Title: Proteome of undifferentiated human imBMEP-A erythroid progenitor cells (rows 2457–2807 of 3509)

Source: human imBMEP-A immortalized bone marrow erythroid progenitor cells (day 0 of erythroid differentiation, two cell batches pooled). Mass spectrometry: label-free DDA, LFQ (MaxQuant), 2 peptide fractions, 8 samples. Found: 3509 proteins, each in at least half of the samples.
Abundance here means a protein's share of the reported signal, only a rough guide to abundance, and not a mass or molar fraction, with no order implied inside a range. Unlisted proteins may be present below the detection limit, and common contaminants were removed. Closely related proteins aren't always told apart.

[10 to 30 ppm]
Protein AAR2 homolog (AAR2) [Q9Y312]; Alanine--tRNA ligase, mitochondrial (AARS2) [Q5JTZ9]; Mitochondrial potassium channel ATP-binding subunit (ABCB8) [Q9NUT2]; Abl interactor 1 (ABI1) [Q8IZP0]; 3-ketoacyl-CoA thiolase, peroxisomal (ACAA1) [P09110]; Acyl-coenzyme A thioesterase 9, mitochondrial (ACOT9) [Q9Y305]; Malonate--CoA ligase ACSF3, mitochondrial (ACSF3) [Q4G176]; Beta-centractin (ACTR1B) [P42025]; Activity-dependent neuroprotector homeobox protein (ADNP) [Q9H2P0]; ATPase family gene 2 protein homolog B (AFG2B) [Q9BVQ7]; Protein argonaute-2 (AGO2) [Q9UKV8]; S-adenosylhomocysteine hydrolase-like protein 1 (AHCYL1/AHCYL2) [O43865]; A-kinase anchor protein 1, mitochondrial (AKAP1) [Q92667]; A-kinase anchor protein 9 (AKAP9) [Q99996]; RNA demethylase ALKBH5 (ALKBH5) [Q6P6C2]; Anaphase-promoting complex subunit 5 (ANAPC5) [Q9UJX4]; Rabankyrin-5 (ANKFY1) [Q9P2R3]; Ankyrin repeat and MYND domain-containing protein 2 (ANKMY2) [Q8IV38]; Ankyrin repeat domain-containing protein 17 (ANKRD17) [O75179]; tRNA endonuclease ANKZF1 (ANKZF1) [Q9H8Y5]; Acidic leucine-rich nuclear phosphoprotein 32 family member E (ANP32E) [Q9BTT0]; AP-1 complex subunit mu-1 (AP1M1) [Q9BXS5]; AP-1 complex subunit sigma-1A (AP1S1) [P61966]; AP-3 complex subunit delta-1 (AP3D1) [O14617]; AP-3 complex subunit mu-1 (AP3M1) [Q9Y2T2]; ADP-ribosylation factor GTPase-activating protein 2 (ARFGAP2) [Q8N6H7]; Arfaptin-2 (ARFIP2) [P53365].
Rho GTPase-activating protein 17 (ARHGAP17) [Q68EM7]; Rho GDP-dissociation inhibitor 2 (ARHGDIB) [P52566]; Protein ARK2N (ARK2N) [Q96B23]; ADP-ribosylation factor-like protein 8A (ARL8A) [Q96BM9]; Armadillo repeat-containing protein 8 (ARMC8) [Q8IUR7]; Activating signal cointegrator 1 complex subunit 1 (ASCC1) [Q8N9N2]; Activating signal cointegrator 1 complex subunit 2 (ASCC2) [Q9H1I8]; Cyclic AMP-dependent transcription factor ATF-1 (ATF1) [P18846]; D-beta-hydroxybutyrate dehydrogenase, mitochondrial (BDH1) [Q02338]; Biogenesis of lysosome-related organelles complex 1 subunit 1 (BLOC1S1) [P78537]; Biogenesis of lysosome-related organelles complex 1 subunit 2 (BLOC1S2) [Q6QNY1]; Serine hydrolase BPHL (BPHL) [Q86WA6]; Bromodomain-containing protein 2 (BRD2) [P25440]; Bromodomain-containing protein 7 (BRD7) [Q9NPI1]; Complement component 1 Q subcomponent-binding protein, mitochondrial (C1QBP) [Q07021]; C4b-binding protein alpha chain (C4BPA) [P04003]; Thyroid transcription factor 1-associated protein 26 (CCDC59) [Q9P031]; Cyclin-A2 (CCNA2) [P20248]; CD82 antigen (CD82) [P27701]; Cell division cycle protein 23 homolog (CDC23) [Q9UJX2]; Pre-mRNA-processing factor 17 (CDC40) [O60508]; Centrin-2 (CETN2) [P41208]; Chromodomain-helicase-DNA-binding protein 1-like (CHD1L) [Q86WJ1]; Serine/threonine-protein kinase Chk2 (CHEK2) [O96017]; Clathrin light chain B (CLTB) [P09497]; CCR4-NOT transcription complex subunit 11 (CNOT11) [Q9UKZ1]; CCR4-NOT transcription complex subunit 2 (CNOT2) [Q9NZN8].
Cytochrome c oxidase assembly factor 3 homolog, mitochondrial (COA3) [Q9Y2R0]; Coatomer subunit gamma-2 (COPG2) [Q9UBF2]; Ubiquinone biosynthesis O-methyltransferase, mitochondrial (COQ3) [Q9NZJ6]; 2-methoxy-6-polyprenyl-1,4-benzoquinol methylase, mitochondrial (COQ5) [Q5HYK3]; Copine-1 (CPNE1) [Q99829]; Carnitine O-palmitoyltransferase 2, mitochondrial (CPT2) [P23786]; Adapter molecule crk (CRK) [P46108]; Crooked neck-like protein 1 (CRNKL1) [Q9BZJ0]; Ketimine reductase mu-crystallin (CRYM) [Q14894]; CTP synthase 2 (CTPS2) [Q9NRF8]; Cathepsin B (CTSB) [P07858]; Procathepsin L (CTSL) [P07711]; CUE domain-containing protein 2 (CUEDC2) [Q9H467]; Cullin-4B (CUL4B) [Q13620]; Protein CUSTOS (CUSTOS) [Q96C57]; Cytoglobin (CYGB) [Q8WWM9]; CYFIP-related Rac1 interactor B (CYRIB) [Q9NUQ9]; DDB1- and CUL4-associated factor 11 (DCAF11) [Q8TEB1]; Deoxycytidine kinase (DCK) [P27707]; Dynactin subunit 2 (DCTN2) [Q13561]; Dynactin subunit 5 (DCTN5) [Q9BTE1]; DET1- and DDB1-associated protein 1 (DDA1) [Q9BW61]; ATP-dependent RNA helicase DDX19B (DDX19B) [Q9UMR2]; Probable ATP-dependent RNA helicase DDX41 (DDX41) [Q9UJV9]; Probable ATP-dependent RNA helicase DDX49 (DDX49) [Q9Y6V7]; Probable ATP-dependent RNA helicase DDX52 (DDX52) [Q9Y2R4]; ATP-dependent RNA helicase DDX55 (DDX55) [Q8NHQ9].
Delta(24)-sterol reductase (DHCR24) [Q15392]; Pre-mRNA-splicing factor ATP-dependent RNA helicase DHX16 (DHX16) [O60231]; ATP-dependent RNA helicase DHX8 (DHX8) [Q14562]; Disco-interacting protein 2 homolog B (DIP2B) [Q9P265]; Disks large homolog 1 (DLG1) [Q12959]; Disks large-associated protein 5 (DLGAP5) [Q15398]; Zinc finger protein DPF3 (DPF3) [Q92784]; Dipeptidyl peptidase 9 (DPP9) [Q86TI2]; Dual specificity protein phosphatase 3 (DUSP3) [P51452]; Cytoplasmic dynein 2 heavy chain 1 (DYNC2H1) [Q8NCM8]; Dynein light chain Tctex-type 1 (DYNLT1) [P63172]; 3-beta-hydroxysteroid-Delta(8),Delta(7)-isomerase (EBP) [Q15125]; Elongation factor 1-beta (EEF1B2) [P24534]; Eukaryotic translation initiation factor 2-alpha kinase 1 (EIF2AK1) [Q9BQI3]; Eukaryotic translation initiation factor 2D (EIF2D) [P41214]; ELAV-like protein 2 (ELAVL2) [Q12926]; ER membrane protein complex subunit 1 (EMC1) [Q8N766]; ER membrane protein complex subunit 2 (EMC2) [Q15006]; Echinoderm microtubule-associated protein-like 1 (EML1) [O00423]; Echinoderm microtubule-associated protein-like 4 (EML4) [Q9HC35]; Mitochondrial enolase superfamily member 1 (ENOSF1) [Q7L5Y1]; Espin (ESPN) [B1AK53]; Exocyst complex component 4 (EXOC4) [Q96A65]; Fatty acid-binding protein, adipocyte (FABP4/PMP2) [P15090]; Protein FAM3A (FAM3A) [P98173]; FAST kinase domain-containing protein 5, mitochondrial (FASTKD5) [Q7L8L6]; F-box only protein 7 (FBXO7) [Q9Y3I1].
Squalene synthase (FDFT1) [P37268]; Peptidyl-prolyl cis-trans isomerase FKBP8 (FKBP8) [Q14318]; FAD synthase (FLAD1) [Q8NFF5]; Protein farnesyltransferase/geranylgeranyltransferase type-1 subunit alpha (FNTA) [P49354]; FUN14 domain-containing protein 2 (FUNDC2) [Q9BWH2]; FYVE and coiled-coil domain-containing protein 1 (FYCO1) [Q9BQS8]; UDP-glucose 4-epimerase (GALE) [Q14376]; Gigaxonin (GAN) [Q9H2C0]; Erythroid transcription factor (GATA1) [P15976]; Transcriptional repressor p66-beta (GATAD2B) [Q8WXI9]; ADP-ribosylation factor-binding protein GGA3 (GGA3) [Q9NZ52]; Glomulin (GLMN) [Q92990]; Mannose-1-phosphate guanylyltransferase catalytic subunit beta (GMPPB) [Q9Y5P6]; Golgi integral membrane protein 4 (GOLIM4) [O00461]; GPALPP motifs-containing protein 1 (GPALPP1) [Q8IXQ4]; G patch domain-containing protein 8 (GPATCH8) [Q9UKJ3]; Genetic suppressor element 1 (GSE1) [Q14687]; GTP-binding protein 10 (GTPBP10) [A4D1E9]; 5-taurinomethyluridine-[tRNA] synthase subunit GTPB3, mitochondrial (GTPBP3) [Q969Y2]; Glycogen [starch] synthase, muscle (GYS1) [P13807]; HAUS augmin-like complex subunit 4 (HAUS4) [Q9H6D7]; Beta-hexosaminidase subunit alpha (HEXA) [P06865]; Protein HEXIM1 (HEXIM1) [O94992]; HIG1 domain family member 2A, mitochondrial (HIGD2A) [Q9BW72]; HIRA-interacting protein 3 (HIRIP3) [Q9BW71]; Abasic site processing protein HMCES (HMCES) [Q96FZ2]; Hippocalcin-like protein 1 (HPCAL1/HPCA/NCALD) [P37235].
Histone PARylation factor 1 (HPF1) [Q9NWY4]; Inactive hydroxysteroid dehydrogenase-like protein 1 (HSDL1) [Q3SXM5]; Intraflagellar transport protein 25 homolog (IFT25) [Q9Y547]; DNA-binding protein Ikaros (IKZF1) [Q13422]; Integrator complex subunit 10 (INTS10) [Q9NVR2]; Importin-8 (IPO8) [O15397]; Interferon regulatory factor 2-binding protein 1 (IRF2BP1) [Q8IU81]; KN motif and ankyrin repeat domain-containing protein 2 (KANK2) [Q63ZY3]; E3 ubiquitin-protein ligase KCMF1 (KCMF1) [Q9P0J7]; Lysine-specific demethylase 3B (KDM3B) [Q7LBC6]; Uncharacterized protein KIAA2013 (KIAA2013) [Q8IYS2]; Kinectin (KTN1) [Q86UP2]; Serine beta-lactamase-like protein LACTB, mitochondrial (LACTB) [P83111]; Endoribonuclease LACTB2 (LACTB2) [Q53H82]; Leucine--tRNA ligase, mitochondrial (LARS2) [Q15031]; Lipid droplet-associated hydrolase (LDAH) [Q9H6V9]; LIM and senescent cell antigen-like-containing domain protein 1 (LIMS1) [P48059]; Leucine-rich repeat flightless-interacting protein 2 (LRRFIP2) [Q9Y608]; Protein LSM14 homolog B (LSM14B) [Q9BX40]; Melanoma-associated antigen B2 (MAGEB2) [O15479]; Mitogen-activated protein kinase 15 (MAPK15) [Q8TD08]; Microtubule-associated protein RP/EB family member 2 (MAPRE2) [Q15555]; Acyl-coenzyme A thioesterase MBLAC2 (MBLAC2) [Q68D91]; tRNA (guanine-N(7)-)-methyltransferase (METTL1) [Q9UBP6]; N(6)-adenosine-methyltransferase non-catalytic subunit METTL14 (METTL14) [Q9HCE5]; tRNA N(3)-cytidine methyltransferase METTL2B (METTL2B/METTL2A) [Q6P1Q9]; Mitofusin-1 (MFN1) [Q8IWA4].
Alpha-1,6-mannosyl-glycoprotein 2-beta-N-acetylglucosaminyltransferase (MGAT2) [Q10469]; Uroporphyrinogen-III synthase (Mgu) [P10746]; E3 ubiquitin-protein ligase makorin-2 (MKRN2) [Q9H000]; Malectin (MLEC) [Q14165]; Corrinoid adenosyltransferase MMAB (MMAB) [Q96EY8]; Methylmalonyl-CoA mutase, mitochondrial (MMUT) [P22033]; Mitochondrial pyruvate carrier 2 (MPC2) [O95563]; MRG/MORF4L-binding protein (MRGBP) [Q9NV56]; rRNA methyltransferase 1, mitochondrial (MRM1) [Q6IN84]; Large ribosomal subunit protein bL17m (MRPL17) [Q9NRX2]; Large ribosomal subunit protein uL23m (MRPL23) [Q16540]; Large ribosomal subunit protein bL28m (MRPL28) [Q13084]; Large ribosomal subunit protein uL30m (MRPL30) [Q8TCC3]; Large ribosomal subunit protein mL42 (MRPL42) [Q9Y6G3]; Large ribosomal subunit protein mL65 (MRPS30) [Q9NP92]; Protein misato homolog 1 (MSTO1) [Q9BUK6]; Mitochondrial amidoxime-reducing component 1 (MTARC1) [Q5VT66]; Methylenetetrahydrofolate reductase (NADPH) (MTHFR) [P42898]; 5-formyltetrahydrofolate cyclo-ligase (MTHFS) [P49914]; N-alpha-acetyltransferase 11 (NAA11) [Q9BSU3]; N-alpha-acetyltransferase 20 (NAA20) [P61599]; Gamma-soluble NSF attachment protein (NAPG) [Q99747]; Nibrin (NBN) [O60934]; Neurochondrin (NCDN) [Q9UBB6]; SH2/SH3 adapter protein NCK1 (NCK1) [P16333]; NADH dehydrogenase [ubiquinone] 1 alpha subcomplex subunit 11 (NDUFA11) [Q86Y39]; Cytochrome c oxidase subunit NDUFA4 (NDUFA4) [O00483].
Protein arginine methyltransferase NDUFAF7, mitochondrial (NDUFAF7) [Q7L592]; NADH dehydrogenase [ubiquinone] 1 beta subcomplex subunit 7 (NDUFB7) [P17568]; Negative elongation factor A (NELFA) [Q9H3P2]; NHL repeat-containing protein 2 (NHLRC2) [Q8NBF2]; Nicotinamide/nicotinic acid mononucleotide adenylyltransferase 3 (NMNAT3) [Q96T66]; Nucleolar protein 9 (NOP9) [Q86U38]; Nitric oxide synthase-interacting protein (NOSIP) [Q9Y314]; Non-structural maintenance of chromosomes element 4 homolog A (NSMCE4A) [Q9NXX6]; Nuclear speckle splicing regulatory protein 1 (NSRP1) [Q9H0G5]; 5'(3')-deoxyribonucleotidase, cytosolic type (NT5C) [Q8TCD5]; 5'-nucleotidase domain-containing protein 1 (NT5DC1) [Q5TFE4]; Cytosolic Fe-S cluster assembly factor NUBP1 (NUBP1) [P53384]; Nucleoporin p58/p45 (NUP58) [Q9BVL2]; Nuclear RNA export factor 2 (NXF2) [Q9GZY0]; UDP-N-acetylglucosamine--peptide N-acetylglucosaminyltransferase 110 kDa subunit (OGT) [O15294]; Origin recognition complex subunit 4 (ORC4) [O43929]; Prolyl 3-hydroxylase 1 (P3H1) [Q32P28]; 4'-phosphopantetheine phosphatase (PANK4) [Q9NVE7]; Beta-parvin (PARVB) [Q9HBI1]; Propionyl-CoA carboxylase beta chain, mitochondrial (PCCB) [P05166]; Protein-L-isoaspartate(D-aspartate) O-methyltransferase (PCMT1) [P22061]; Prenylcysteine oxidase 1 (PCYOX1) [Q9UHG3]; Choline-phosphate cytidylyltransferase A (PCYT1A) [P49585]; Programmed cell death protein 2-like (PDCD2L) [Q9BRP1]; PHD finger protein 23 (PHF23) [Q9BUL5]; 5'-3' exonuclease PLD3 (PLD3) [Q8IV08]; Pleckstrin homology domain-containing family F member 2 (PLEKHF2) [Q9H8W4].
Procollagen-lysine,2-oxoglutarate 5-dioxygenase 1 (PLOD1) [Q02809]; Pyridoxal phosphate homeostasis protein (PLPBP) [O94903]; GDP-fucose protein O-fucosyltransferase 1 (POFUT1) [Q9H488]; DNA-directed RNA polymerase II subunit RPB3 (POLR2C) [P19387]; DNA-directed RNA polymerase II subunit RPB7 (POLR2G) [P62487]; DNA-directed RNA polymerase III subunit RPC3 (POLR3C) [Q9BUI4]; DNA-directed RNA polymerase III subunit RPC5 (POLR3E) [Q9NVU0]; DNA-directed RNA polymerase, mitochondrial (POLRMT) [O00411]; Peptidyl-prolyl cis-trans isomerase H (PPIH) [O43447]; Serine/threonine-protein phosphatase 2A 56 kDa regulatory subunit epsilon isoform (PPP2R5E) [Q16537]; Protein arginine N-methyltransferase 6 (PRMT6) [Q96LA8]; Protein PRRC2C (PRRC2C) [Q9Y520]; PSME3-interacting protein (PSME3IP1) [Q9GZU8]; Tyrosine-protein phosphatase non-receptor type 2 (PTPN2) [P17706]; Tyrosine-protein phosphatase non-receptor type 23 (PTPN23) [Q9H3S7]; Pseudouridine-5'-phosphatase (PUDP) [Q08623]; Transcriptional regulator QRICH1 (QRICH1) [Q2TAL8]; Guanine nucleotide exchange factor MSS4 (RABIF) [P47224]; Ran-binding protein 10 (RANBP10) [Q6VN20]; Putative ribosome-binding factor A, mitochondrial (RBFA) [Q8N0V3]; RNA-binding protein 12B (RBM12B) [Q8IXT5]; Probable RNA-binding protein 19 (RBM19) [Q9Y4C8]; RNA-binding protein 3 (RBM3) [P98179]; RCC1 domain-containing protein 1 (RCCD1) [A6NED2]; Mitochondrial Rho GTPase 1 (RHOT1) [Q8IXI2]; 2-iminobutanoate/2-iminopropanoate deaminase (RIDA) [P52758]; Regulator of microtubule dynamics protein 1 (RMDN1) [Q96DB5].
E3 ubiquitin-protein ligase RNF14 (RNF14) [Q9UBS8]; E3 ubiquitin-protein ligase BRE1A (RNF20) [Q5VTR2]; RING finger protein 214 (RNF214) [Q8ND24]; Aminopeptidase B (RNPEP) [Q9H4A4]; Ribosome production factor 1 (RPF1) [Q9H9Y2]; Ribonuclease P protein subunit p14 (RPP14) [O95059]; Ribonuclease P protein subunit p25-like protein (RPP25L) [Q8N5L8]; Regulation of nuclear pre-mRNA domain-containing protein 1A (RPRD1A) [Q96P16]; Ribosomal protein S6 kinase beta-2 (RPS6KB2) [Q9UBS0]; Ras-related GTP-binding protein A (RRAGA/RRAGB) [Q7L523]; Ras-related GTP-binding protein C (RRAGC/RRAGD) [Q9HB90]; Reticulon-3 (RTN3) [O95197]; RUN and FYVE domain-containing protein 1 (RUFY1) [Q96T51]; Sterile alpha motif domain-containing protein 1 (SAMD1) [Q6SPF0]; Selenocysteine lyase (SCLY) [Q96I15]; Protein scribble homolog (SCRIB) [Q14160]; Serine dehydratase-like (SDSL) [Q96GA7]; SEC14-like protein 4 (SEC14L4) [Q9UDX3]; Septin-8 (SEPTIN8) [Q92599]; Serine incorporator 1 (SERINC1) [Q9NRX5]; Sideroflexin-4 (SFXN4) [Q6P4A7]; Sedoheptulokinase (SHPK) [Q9UHJ6]; NAD-dependent protein deacetylase sirtuin-3, mitochondrial (SIRT3) [Q9NTG7]; SLC35A4 upstream open reading frame protein (SLC35A4) [L0R6Q1]; Large neutral amino acids transporter small subunit 4 (SLC43A2) [Q8N370]; Sodium-dependent multivitamin transporter (SLC5A6) [Q9Y289]; High affinity cationic amino acid transporter 1 (SLC7A1) [P30825].
Mothers against decapentaplegic homolog 4 (SMAD4) [Q13485]; Stromal membrane-associated protein 1 (SMAP1) [Q8IYB5]; SWI/SNF-related matrix-associated actin-dependent regulator of chromatin subfamily A containing DEAD/H box 1 (SMARCAD1) [Q9H4L7]; SWI/SNF-related matrix-associated actin-dependent regulator of chromatin subfamily B member 1 (SMARCB1) [Q12824]; SWI/SNF-related matrix-associated actin-dependent regulator of chromatin subfamily D member 2 (SMARCD2) [Q92925]; Synaptosomal-associated protein 29 (SNAP29) [O95721]; Snurportin-1 (SNUPN) [O95149]; Maspardin (SPG21) [Q9NZD8]; Squalene monooxygenase (SQLE) [Q14534]; StAR-related lipid transfer protein 9 (STARD9) [Q9P2P6]; Signal transducer and activator of transcription 3 (STAT3) [A0A7I2V395]; Signal transducer and activator of transcription 5B (STAT5B) [P51692]; STING ER exit protein (STEEP1) [Q9H5V9]; Striatin-interacting protein 1 (STRIP1) [Q5VSL9]; Striatin-4 (STRN4) [Q9NRL3]; Syntaxin-binding protein 6 (STXBP6) [Q8NFX7]; Sulfotransferase 1A4 (SULT1A4/SULT1A3/SULT1A1) [P0DMN0]; Synaptogyrin-1 (SYNGR1) [O43759]; TGF-beta-activated kinase 1 and MAP3K7-binding protein 1 (TAB1) [Q15750]; Transcription initiation factor TFIID subunit 8 (TAF8) [Q7Z7C8]; Phosphatidate cytidylyltransferase, mitochondrial (TAMM41) [Q96BW9]; TBC1 domain family member 17 (TBC1D17) [Q9HA65]; Transcription factor 12 (TCF12) [Q99081]; Telomere length regulation protein TEL2 homolog (TELO2) [Q9Y4R8]; THO complex subunit 1 (THOC1) [Q96FV9]; tRNA (guanine(6)-N(2))-methyltransferase THUMP3 (THUMPD3) [Q9BV44]; Complex I assembly factor TIMMDC1, mitochondrial (TIMMDC1) [Q9NPL8].
Calcium load-activated calcium channel (TMCO1) [Q9UM00]; Transmembrane emp24 domain-containing protein 7 (TMED7) [Q9Y3B3]; Transmembrane protein 126A (TMEM126A) [Q9H061]; Putative divalent cation/proton antiporter TMEM165 (TMEM165) [Q9HC07]; Transmembrane protein 192 (TMEM192) [Q8IY95]; 182 kDa tankyrase-1-binding protein (TNKS1BP1) [Q9C0C2]; Target of EGR1 protein 1 (TOE1) [Q96GM8]; Torsin-1A-interacting protein 1 (TOR1AIP1) [Q5JTV8]; EKC/KEOPS complex subunit TPRKB (TPRKB) [Q9Y3C4]; Trafficking protein particle complex subunit 5 (TRAPPC5) [Q8IUR0]; Tripartite motif-containing protein 10 (TRIM10) [Q9UDY6]; E3 ubiquitin-protein ligase TRIM21 (TRIM21) [P19474]; Activating signal cointegrator 1 (TRIP4) [Q15650]; U5 small nuclear ribonucleoprotein TSSC4 (TSSC4) [Q9Y5U2]; Thiosulfate sulfurtransferase (TST) [Q16762]; Tetratricopeptide repeat protein 1 (TTC1) [Q99614]; Thioredoxin (TXN) [P10599]; Ubiquitin-conjugating enzyme E2 A (UBE2A) [P49459]; NEDD8-conjugating enzyme UBE2F (UBE2F) [Q969M7]; Ubiquitin conjugation factor E4 A (UBE4A) [Q14139]; Putative E3 ubiquitin-protein ligase UBR7 (UBR7) [Q8N806]; Ubiquitin carboxyl-terminal hydrolase 32 (USP32) [Q8NFA0]; Ubiquitin carboxyl-terminal hydrolase 36 (USP36) [Q9P275]; Ubiquitin carboxyl-terminal hydrolase 48 (USP48) [Q86UV5]; Probable U3 small nucleolar RNA-associated protein 11 (UTP11) [Q9Y3A2]; Vesicle-associated membrane protein 8 (VAMP8) [Q9BV40]; Vasodilator-stimulated phosphoprotein (VASP) [P50552].
Deubiquitinating protein VCPIP1 (VCPIP1) [Q96JH7]; Vacuolar protein sorting-associated protein 26B (VPS26B) [Q4G0F5]; Vacuolar protein sorting-associated protein 28 homolog (VPS28) [Q9UK41]; Vacuolar protein sorting-associated protein 33B (VPS33B) [Q9H267]; Vacuolar protein sorting-associated protein 4A (VPS4A) [Q9UN37]; Syndetin (VPS50) [Q96JG6]; WASH complex subunit 2A (WASHC2A) [Q641Q2]; pre-mRNA 3' end processing protein WDR33 (WDR33) [Q9C0J8]; tRNA (guanine-N(7)-)-methyltransferase non-catalytic subunit WDR4 (WDR4) [P57081]; WD repeat-containing protein 44 (WDR44) [Q5JSH3]; WD repeat-containing protein 48 (WDR48) [Q8TAF3]; WD repeat-containing protein 91 (WDR91) [A4D1P6]; WD repeat domain phosphoinositide-interacting protein 2 (WIPI2) [Q9Y4P8]; Pre-mRNA-splicing regulator WTAP (WTAP) [Q15007]; Exportin-4 (XPO4) [Q9C0E2]; Tyrosine--tRNA ligase, mitochondrial (YARS2) [Q9Y2Z4]; Protein YIPF3 (YIPF3) [Q9GZM5]; YTH domain-containing family protein 3 (YTHDF3) [Q7Z739]; AN1-type zinc finger protein 6 (ZFAND6) [Q6FIF0]; Zinc finger protein-like 1 (ZFPL1) [O95159]; Zinc finger CCCH-type with G patch domain-containing protein (ZGPAT) [Q8N5A5]; Zinc finger matrin-type protein 2 (ZMAT2) [Q96NC0]; Zinc finger protein 143 (ZNF143/ZNF76) [P52747]; E3 SUMO-protein ligase ZNF451 (ZNF451) [Q9Y4E5]; E3 ubiquitin-protein ligase ZNF598 (ZNF598) [Q86UK7]; Cytoplasmic 60S subunit biogenesis factor ZNF622 (ZNF622) [Q969S3]; Zinc-regulated GTPase metalloprotein activator 1B (ZNG1B/ZNG1A/ZNG1F/…) [Q8IUF1].